**histidinol-phosphate transaminase (PF3D7_0405700) in Plasmodium falciparum**

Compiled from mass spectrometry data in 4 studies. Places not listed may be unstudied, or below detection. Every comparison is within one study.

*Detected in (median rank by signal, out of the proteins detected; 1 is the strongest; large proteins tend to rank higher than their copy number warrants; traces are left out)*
* gametocytes  rank 840 of 4300 (1 study)
* cultured cells  rank 1800 of 3800 (2 studies, 1700 to 1900)
* asexual blood stage (Plasmodium falciparum with Homo sapiens)  rank 2500 of 5900 (1 study)

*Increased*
* GD1 knockout vs wild type, day 5 — Plasmodium falciparum gametocytes in cultured human red blood cells — 1.5-fold (n=5)

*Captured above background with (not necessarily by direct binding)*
* SPM3-BirA*-GFP pull-down vs parental control pull-down — streptavidin pull-downs from Plasmodium falciparum 3D7-iGP stage III gametocytes grown in human erythrocytes — 2.2-fold (n=3)